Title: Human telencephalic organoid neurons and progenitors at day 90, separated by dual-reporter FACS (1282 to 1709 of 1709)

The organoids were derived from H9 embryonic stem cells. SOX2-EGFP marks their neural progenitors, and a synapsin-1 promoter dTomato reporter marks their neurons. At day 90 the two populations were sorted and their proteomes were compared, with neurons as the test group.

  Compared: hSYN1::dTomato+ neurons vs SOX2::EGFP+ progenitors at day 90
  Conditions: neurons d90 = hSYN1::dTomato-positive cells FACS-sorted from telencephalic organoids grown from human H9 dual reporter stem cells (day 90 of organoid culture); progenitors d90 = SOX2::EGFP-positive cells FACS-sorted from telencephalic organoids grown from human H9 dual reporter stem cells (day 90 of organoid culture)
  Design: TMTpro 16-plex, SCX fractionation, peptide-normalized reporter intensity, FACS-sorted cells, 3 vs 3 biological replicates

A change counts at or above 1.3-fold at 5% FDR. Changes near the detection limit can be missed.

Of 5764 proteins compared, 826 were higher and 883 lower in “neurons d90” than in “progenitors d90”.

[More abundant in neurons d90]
gene	factor	same_direction_in
ARPC1A	1.4x	3/3
GUK1	1.4x	3/3
RMND1	1.4x	3/3
SMIM12	1.4x	3/3
NFIB	1.4x	3/3
TCF4	1.4x	3/3
CDS2	1.4x	3/3
CTIF	1.4x	3/3
ENO2	1.4x	3/3
ADD1	1.4x	3/3
EXTL3	1.4x	3/3
CLTA	1.4x	3/3
CACNB3	1.4x	3/3
DCLK1	1.4x	3/3
RETREG2	1.4x	3/3
TMEM115	1.4x	3/3
VEZT	1.4x	3/3
CORO7	1.4x	3/3
TM9SF3	1.4x	3/3
LAMTOR2	1.4x	3/3
EPM2AIP1	1.4x	3/3
IGBP1	1.4x	3/3
PRDX1	1.4x	3/3
PGAP4	1.4x	3/3
WDR37	1.4x	3/3
ZNF830	1.4x	3/3
MRPS27	1.4x	3/3
COPG1	1.4x	3/3
CCDC88C	1.4x	3/3
TP53BP1	1.4x	3/3
THBS1	1.4x	3/3
TCEAL2	1.4x	3/3
PANX1	1.4x	3/3
EML1	1.4x	3/3
UCHL3	1.4x	3/3
EIF2B2	1.4x	3/3
RETREG3	1.4x	3/3
ZDHHC17	1.4x	3/3
IARS2	1.4x	3/3
XPR1	1.4x	3/3
MCU	1.4x	3/3
GMFB	1.4x	3/3
NAV1	1.4x	3/3
CLTB	1.4x	3/3
ATRAID	1.4x	3/3
GORASP2	1.4x	3/3
MRPL16	1.4x	3/3
SNX4	1.4x	3/3
SOX5	1.4x	3/3
DCP1A	1.4x	3/3
UBE2K	1.4x	3/3
CCT2	1.4x	3/3
YRDC	1.3x	3/3
ATP6V1B2	1.3x	3/3
MARCKSL1	1.3x	3/3
NDUFA7	1.3x	3/3
PCLO	1.3x	3/3
TSC22D1	1.3x	3/3
EXD2	1.3x	3/3
TERF2	1.3x	3/3
DLAT	1.3x	3/3
ATP5MK	1.3x	3/3
SUB1	1.3x	3/3
MRPS6	1.3x	3/3
ARMCX3	1.3x	3/3
DTX3	1.3x	3/3
ACTR3	1.3x	3/3
TTLL12	1.3x	3/3
KIF3A	1.3x	3/3
PAPSS1	1.3x	3/3
JMY	1.3x	3/3
CAB39L	1.3x	3/3
DCTN6	1.3x	3/3
ACP2	1.3x	3/3
FHIP2A	1.3x	3/3
PDHX	1.3x	3/3
DMXL2	1.3x	3/3
RABL2B	1.3x	3/3
RDH13	1.3x	3/3
SCYL2	1.3x	3/3
PFDN6	1.3x	3/3
CLK1	1.3x	3/3
FTH1	1.3x	3/3
TRIM2	1.3x	3/3
DYNC1LI1	1.3x	3/3
FAM76B	1.3x	3/3
ARHGAP32	1.3x	3/3
CBX4	1.3x	3/3
BPHL	1.3x	3/3
KBTBD11	1.3x	3/3
MYG1	1.3x	3/3
NSF	1.3x	3/3
ABCA3	1.3x	3/3
SFXN4	1.3x	3/3
HNRNPH3	1.3x	3/3
NFS1	1.3x	3/3
NDUFS4	1.3x	3/3
CAMLG	1.3x	3/3
COG3	1.3x	3/3
DNAJC19	1.3x	3/3
RAB24	1.3x	3/3
KIDINS220	1.3x	3/3
GABRA3	1.3x	3/3
EHD3	1.3x	3/3
SOX11	1.3x	3/3
RUSF1	1.3x	3/3
ANKRD50	1.3x	3/3
PPP1R21	1.3x	3/3
VIPAS39	1.3x	3/3
OSBPL5	1.3x	3/3
TMED7	1.3x	3/3
NDUFA10	1.3x	3/3
NAXD	1.3x	3/3
ITPA	1.3x	3/3
ELAVL2	1.3x	3/3
SESTD1	1.3x	3/3
C18orf32	1.3x	3/3
RNF121	1.3x	3/3
NFKBIL1	1.3x	3/3
HSD17B7	1.3x	3/3
CHMP7	1.3x	3/3
RAMAC	1.3x	3/3
BASP1	1.3x	3/3
FTO	1.3x	3/3
GDAP2	1.3x	3/3
CLASP2	1.3x	3/3
HAGH	1.3x	3/3
LCMT1	1.3x	3/3
TAMM41	1.3x	3/3
HARS2	1.3x	3/3
BCL7A	1.3x	3/3
HINT1	1.3x	3/3
MRPS31	1.3x	3/3
GMDS	1.3x	3/3
MRPL49	1.3x	3/3
STX8	1.3x	3/3
ARPC3	1.3x	3/3
NUMBL	1.3x	3/3
STRAP	1.3x	3/3
LPGAT1	1.3x	3/3
PIP4P2	1.3x	3/3
PFDN5	1.3x	3/3
PHB1	1.3x	3/3
HMOX2	1.3x	3/3
VPS33B	1.3x	3/3
PHF24	1.3x	3/3
MAST1	1.3x	3/3
NDUFS5	1.3x	3/3
EXOC8	1.3x	3/3
KIF2A	1.3x	3/3
MOCS3	1.3x	3/3
GGH	1.3x	3/3
ADD2	1.3x	3/3
TWF2	1.3x	3/3
DBN1	1.3x	3/3
TBCK	1.3x	3/3
AKR1A1	1.3x	3/3
CLPB	1.3x	3/3
STAU1	1.3x	3/3
PHF14	1.3x	3/3
GOLGA5	1.3x	3/3
AGPAT4	1.3x	3/3
PDK1	1.3x	3/3
CAMSAP3	1.3x	3/3
VPS50	1.3x	3/3
HIP1R	1.3x	3/3
PPP1R14B	1.3x	3/3
NME1	1.3x	3/3
SSBP1	1.3x	3/3
MRPL46	1.3x	3/3
ATP5PB	1.3x	3/3
LMBRD2	1.3x	3/3
STAM	1.3x	3/3
BCL2L1	1.3x	3/3
MTIF2	1.3x	3/3
MECR	1.3x	3/3
TOP2B	1.3x	3/3
TIMM44	1.3x	3/3
FBXL18	1.3x	3/3
STAU2	1.3x	3/3
GNAO1	1.3x	3/3
EDC3	1.3x	3/3
SUPV3L1	1.3x	3/3
PEBP1	1.3x	3/3
CYFIP2	1.3x	3/3
PTCD1	1.3x	3/3

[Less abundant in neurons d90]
gene	factor	same_direction_in
TBC1D15	1.4x	3/3
PTK2	1.4x	3/3
SELENBP1	1.4x	3/3
PLS3	1.4x	3/3
WDR35	1.4x	3/3
ADSL	1.4x	3/3
PLCB3	1.4x	3/3
CBFB	1.4x	3/3
SMC5	1.4x	3/3
KRAS	1.4x	3/3
PRKAR1A	1.4x	3/3
PAK4	1.4x	3/3
PNP	1.4x	3/3
CBR4	1.4x	3/3
NTPCR	1.4x	3/3
ADSS2	1.4x	3/3
DENND4C	1.4x	3/3
HMGN5	1.4x	3/3
RASA2	1.4x	3/3
ADD3	1.4x	3/3
EIF2AK2	1.4x	3/3
ODF2	1.4x	3/3
UFL1	1.4x	3/3
LRBA	1.4x	3/3
PSIP1	1.4x	3/3
TMED1	1.4x	3/3
NEDD4	1.4x	3/3
NHLRC2	1.4x	3/3
GPS2	1.4x	3/3
NUMA1	1.4x	3/3
ELF2	1.4x	3/3
CYFIP1	1.4x	3/3
UBXN4	1.4x	3/3
SRI	1.4x	3/3
NGLY1	1.4x	3/3
SMC1A	1.4x	3/3
DHX40	1.4x	3/3
ZNF771	1.4x	3/3
SEPTIN7	1.4x	3/3
MANBAL	1.4x	3/3
ADI1	1.4x	3/3
ABHD14B	1.4x	3/3
CASP3	1.4x	3/3
IDI1	1.4x	3/3
ACO1	1.4x	3/3
IPO8	1.4x	3/3
FRYL	1.4x	3/3
RPE	1.4x	3/3
GPX4	1.4x	3/3
FABP5	1.4x	3/3
IFT81	1.4x	3/3
TRAF3IP1	1.4x	3/3
STAT2	1.4x	3/3
NUP210	1.4x	3/3
POGLUT3	1.4x	3/3
SVIL	1.4x	3/3
PIGN	1.4x	3/3
USP8	1.4x	3/3
SNX24	1.4x	3/3
ANKHD1	1.4x	3/3
PAM	1.4x	3/3
TMX1	1.4x	3/3
SUFU	1.4x	3/3
P3H1	1.4x	3/3
CUX1	1.4x	3/3
TXNDC16	1.4x	3/3
SYNE2	1.4x	3/3
GSTT1	1.4x	3/3
LAP3	1.4x	3/3
IFT27	1.4x	3/3
EZR	1.4x	3/3
DPP9	1.4x	3/3
MAPK1	1.4x	3/3
PHYHIPL	1.4x	3/3
ASAP3	1.4x	3/3
GSTO1	1.4x	3/3
RPA2	1.4x	3/3
ZNF644	1.4x	3/3
DHRS7	1.4x	3/3
ALDOA	1.4x	3/3
CHTF18	1.4x	3/3
PRPS2	1.4x	3/3
PCNP	1.4x	3/3
ZNF260	1.4x	3/3
SMC3	1.4x	3/3
AACS	1.4x	3/3
EDF1	1.4x	3/3
ERMP1	1.4x	3/3
RAB8A	1.4x	3/3
DROSHA	1.4x	3/3
NENF	1.4x	3/3
TTC21B	1.4x	3/3
PLEC	1.4x	3/3
ISOC1	1.4x	3/3
PRXL2B	1.4x	3/3
IKZF5	1.4x	3/3
CTNNB1	1.4x	3/3
BAG2	1.4x	3/3
CDK5RAP2	1.4x	3/3
GTF2I	1.4x	3/3
CROCC	1.4x	3/3
CUEDC2	1.4x	3/3
TMTC3	1.4x	3/3
TATDN1	1.4x	3/3
ABCC4	1.4x	3/3
ALDH6A1	1.4x	3/3
CTH	1.4x	3/3
RAB28	1.4x	3/3
DCXR	1.4x	3/3
RO60	1.4x	3/3
ARPIN	1.4x	3/3
DNAJC7	1.4x	3/3
DYNC2H1	1.4x	3/3
FAH	1.4x	3/3
DDX19A	1.4x	3/3
NOC3L	1.4x	3/3
POLE3	1.4x	3/3
TJAP1	1.4x	3/3
SFRP1	1.4x	3/3
GALT	1.4x	3/3
HACE1	1.4x	3/3
AHCY	1.4x	3/3
PLOD3	1.4x	3/3
IFT140	1.4x	3/3
DEK	1.4x	3/3
WNK1	1.4x	3/3
HOMER3	1.4x	3/3
ADNP2	1.4x	3/3
H2AX	1.4x	3/3
TDP1	1.4x	3/3
SLC44A2	1.4x	3/3
CPPED1	1.4x	3/3
PSMD9	1.4x	3/3
PLEKHG3	1.4x	3/3
DIMT1	1.4x	3/3
MAPKAPK2	1.4x	3/3
PRDX6	1.4x	3/3
DARS1	1.4x	3/3
PUS7	1.4x	3/3
NFIA	1.4x	3/3
PDIA4	1.4x	3/3
CHD1	1.4x	3/3
HLA-A	1.4x	3/3
DCLK2	1.4x	3/3
ARNT2	1.4x	3/3
PPAT	1.4x	3/3
EFNB1	1.4x	3/3
WBP4	1.4x	3/3
PBRM1	1.4x	3/3
NCOR1	1.4x	3/3
UTP23	1.4x	3/3
ATP2B4	1.4x	3/3
SETX	1.4x	3/3
MRI1	1.4x	3/3
RAVER1	1.3x	3/3
WFS1	1.3x	3/3
DDRGK1	1.3x	3/3
ARMT1	1.3x	3/3
PACSIN2	1.3x	3/3
RWDD1	1.3x	3/3
LRRC57	1.3x	3/3
CTPS2	1.3x	3/3
DDX54	1.3x	3/3
SMARCA2	1.3x	3/3
NKTR	1.3x	3/3
NFKB1	1.3x	3/3
DLG1	1.3x	3/3
TARS1	1.3x	3/3
ECI2	1.3x	3/3
C1orf198	1.3x	3/3
TPD52L2	1.3x	3/3
ZNF451	1.3x	3/3
PHF10	1.3x	3/3
PRC1	1.3x	3/3
NSMCE2	1.3x	3/3
LIN9	1.3x	3/3
TXLNA	1.3x	3/3
PDS5A	1.3x	3/3
CEP43	1.3x	3/3
HPS6	1.3x	3/3
PHKB	1.3x	3/3
PROX1	1.3x	3/3
NMNAT1	1.3x	3/3
RAP1B	1.3x	3/3
FBLN1	1.3x	3/3
PPP4R3B	1.3x	3/3
TERF1	1.3x	3/3
BIN1	1.3x	3/3
SLK	1.3x	3/3
CDC16	1.3x	3/3
ZBTB33	1.3x	3/3
RNF114	1.3x	3/3
ARFIP1	1.3x	3/3
CAT	1.3x	3/3
ASL	1.3x	3/3
PTK7	1.3x	3/3
ACTL6A	1.3x	3/3
KIAA1143	1.3x	3/3
PTGR1	1.3x	3/3
PLIN2	1.3x	3/3
GLO1	1.3x	3/3
TSR1	1.3x	3/3
CTBP2	1.3x	3/3
CPNE3	1.3x	3/3
HIF1AN	1.3x	3/3
ZNF691	1.3x	3/3
KIF1B	1.3x	3/3
SOX4	1.3x	3/3
ZNF280C	1.3x	3/3
GOLIM4	1.3x	3/3
BRAT1	1.3x	3/3
GNA12	1.3x	3/3
MAGED1	1.3x	3/3
PPWD1	1.3x	3/3
SPATS2L	1.3x	3/3
DHRS11	1.3x	3/3
KRI1	1.3x	3/3
SNX2	1.3x	3/3
FNTA	1.3x	3/3
TTI2	1.3x	3/3
DPF2	1.3x	3/3
KMT2C	1.3x	3/3
RPA3	1.3x	3/3
SCD	1.3x	3/3
SORBS1	1.3x	3/3
ZMYM4	1.3x	3/3
CCDC86	1.3x	3/3
ZW10	1.3x	3/3
NSMCE3	1.3x	3/3
PCK2	1.3x	3/3
ING1	1.3x	3/3
NEIL2	1.3x	3/3
GLCCI1	1.3x	3/3
TBL2	1.3x	3/3
GSTM2	1.3x	3/3
CAPNS1	1.3x	3/3
TTC4	1.3x	3/3
ADAM10	1.3x	3/3
ZFX	1.3x	3/3
RAI14	1.3x	3/3
ISG15	1.3x	3/3
MYL6B	1.3x	3/3